**OsJ_31517 glutathione-disulfide reductase, Oryza sativa**

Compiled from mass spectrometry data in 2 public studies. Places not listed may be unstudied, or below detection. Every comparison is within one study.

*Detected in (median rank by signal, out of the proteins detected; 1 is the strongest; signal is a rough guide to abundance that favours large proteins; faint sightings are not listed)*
* seed	rank 910 of 6000 (1 study)
* cultured cells	rank 1000 of 1900 (1 study)

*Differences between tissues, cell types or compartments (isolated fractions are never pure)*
* seed vs leaf [Oryza sativa]: 1.8× higher (n=3)